## Nccrp1 – F-box only protein 50 in Mus musculus [G3X9C2]

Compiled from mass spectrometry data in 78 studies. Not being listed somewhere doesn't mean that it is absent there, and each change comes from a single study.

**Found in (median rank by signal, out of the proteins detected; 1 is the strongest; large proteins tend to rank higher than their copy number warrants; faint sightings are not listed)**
  tear fluid	rank 66 of 1300 (2 studies, 57 to 74)
  paw skin	rank 540 of 6900 (2 studies, 420 to 670)
  saliva	rank 380 of 2700 (1 study)
  cornea (Mus musculus with Homo sapiens)	rank 250 of 830 (1 study)
  cornea	rank 280 of 1000 (2 studies, 250 to 310)
  kidney	rank 700 of 5100 (25 studies, middle half 540 to 890)
  large intestine	rank 960 of 7300 (1 study)
  skin	rank 650 of 2700 (3 studies, 330 to 1700)
  kidney tubules	rank 980 of 6100 (2 studies, 570 to 1400)
  forepaw	rank 800 of 3500 (1 study)
  cecal submucosal edema	rank 670 of 2100 (1 study)
  back skin	rank 930 of 3600 (1 study)
  skeletal muscle fibers	rank 790 of 1800 (1 study)
  rod photoreceptors	rank 600 of 1100 (1 study)
  glomerulus	rank 1300 of 4100 (4 studies, 800 to 2200)
  stomach	rank 2300 of 7700 (2 studies, 750 to 3700)
  urine	rank 1200 of 2000 (1 study)
  oocytes	rank 1900 of 3600 (3 studies, 1300 to 2400)
  MII oocytes	rank 2200 of 4200 (2 studies, 670 to 3700)
  colon	rank 2400 of 4800 (3 studies, 850 to 4800)
  microglia	rank 2800 of 6700 (2 studies, 2100 to 3500)
  morula	rank 2500 of 4300 (2 studies, 1300 to 3600)
  soleus muscle	rank 2800 of 4800 (1 study)
  colon (Mus musculus with Citrobacter rodentium)	rank 2800 of 4700 (1 study)
  primary neurons	rank 3900 of 9200 (1 study)
  T cells	rank 2600 of 4000 (1 study)
  spinal cord macrophages	rank 4000 of 8400 (1 study)
  glomeruli	rank 4800 of 9700 (1 study)
  distal colon	rank 3800 of 6000 (1 study)
  colon epithelial cells	rank 4800 of 7700 (1 study)
  thoracic aorta	rank 5000 of 7900 (1 study)

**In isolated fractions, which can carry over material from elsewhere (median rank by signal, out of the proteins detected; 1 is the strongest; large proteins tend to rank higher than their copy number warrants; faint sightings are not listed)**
  kidney, nuclear extract	rank 280 of 7200 (1 study)

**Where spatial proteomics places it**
  nucleus	liver

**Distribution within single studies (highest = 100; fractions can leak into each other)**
  kidney 100, brain 6, liver 3
  kidney 100, liver 13, brain 12
  kidney 100, stomach 71, large intestine 57, spleen 6, down to subcutaneous white adipose tissue 3
  paw skin 100

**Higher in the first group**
  day 17 vs day 11 — amniotic fluid of mouse fetuses — 11× (n=3)
  CPT1 inhibitor vs none, both under mTOR inhibitor for 5 days — single pre-implantation mouse embryos — 9.2× (n=4)
  D-alpha-hydroxybutyrate vs control — activated CD8+ T cells isolated from spleen and lymph nodes of mice — quantified only in DAHB (n=3)
  day 3 vs day 0 of reprogramming, wild-type — mouse embryonic fibroblasts and early iPSC colonies during reprogramming with Yamanaka factors — quantified only in WT day 3 (n=3)
  4 weeks vs 1 week of age — kidney of C57BL/6J mice — 9.1× (n=10)
  cerulein-induced acute pancreatitis vs sham — pancreas of mice — 5.9× (n=6)
  imiquimod with vehicle gel vs vehicle gel only — back skin of adult mice — 1.7× (n=6)

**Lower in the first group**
  Eif4a1 knockout vs wild type — splenic B cells from Cd23-cre mice activated for 24 h on CD40L-expressing feeder cells with IL-4 — 3.5× (n=3)
  LPS and IL-4 (24 h) vs naive — CD19+ B cells sorted from lymph nodes of adult C57BL/6 mice — quantified only in naive (n=3)
  anti-IgM + anti-CD40 + IL-4 (40 h) vs naive — B cells purified from lymph nodes of adult C57BL/6 mice — 4.1× (n=3)
  wild-type C. rodentium-attached cells (6 dpi) vs uninfected — EpCAM+ colonic epithelial cells sorted from distal colon of C57BL/6 mice — 1.4× (n=3)
  CRM12 C. rodentium-attached cells (6 dpi) vs uninfected — EpCAM+ colonic epithelial cells sorted from distal colon of C57BL/6 mice — 1.6× (n=3)
  CYLD-deficient vs wild-type, day 3 of reprogramming — mouse embryonic fibroblasts and early iPSC colonies during reprogramming with Yamanaka factors — 2.1× (n=3)
  CYLD-deficient vs wild-type, day 4 of reprogramming — mouse embryonic fibroblasts and early iPSC colonies during reprogramming with Yamanaka factors — 26× (n=3)
  cycloheximide (12 h) vs untreated (12 h) — cultured early preimplantation embryos of mice — 4.9× (n=2)
  skin incision vs sham — skin of mice — 1.5× (n=3)
  corneal abrasion (18 h) vs basal, in Pax6+/+ mice — tears of adult female mice — 3× (n=5)
  corneal abrasion (18 h) vs basal, in Pax6+/- mutant mice — tears of adult female mice — 2.2× (n=5)
  corneal abrasion (18 h) vs basal, in Pax6+/+ mice — tears of adult male mice — 1.9× (n=5)
  corneal abrasion (18 h) vs basal, in Pax6+/- mutant mice — tears of adult male mice — 2.7× (n=5)

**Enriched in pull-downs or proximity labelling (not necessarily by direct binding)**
  doxycycline-induced V2 complementation vs no doxycycline — BiCAP GFP-trap pull-downs of FAM134B1-Venus fragment complexes from C2C12 myotubes — 3.5× (n=4)
  FAM134B1/FAM134B2 complex pull-down vs uninduced control — BiCAP GFP-trap pull-downs of FAM134B1-Venus fragment complexes from C2C12 myotubes — 4.1× (n=4)
  PSD95 turboID vs cytosolic turboID — streptavidin pull-downs of biotinylated proteins from mouse cortical neurons — 2.6× (n=2)

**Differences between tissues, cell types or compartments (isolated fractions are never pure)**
  distal vs proximal colon epithelium — Mus musculus — quantified only in distal colon (n=4)
  kidney vs brain — Mus musculus — 17× higher (n=2)
  kidney vs brain — Mus musculus — 8.4× higher (n=2)
  kidney vs liver, ZT4 — Mus musculus nuclear extract — quantified only in Kidney ZT4 (n=3)
  kidney vs liver, ZT7 — Mus musculus nuclear extract — quantified only in Kidney ZT7 (n=3)
  kidney vs liver, ZT10 — Mus musculus nuclear extract — quantified only in Kidney ZT10 (n=3)
  pDC vs cDC1 — Mus musculus — 2.3× lower (n=4)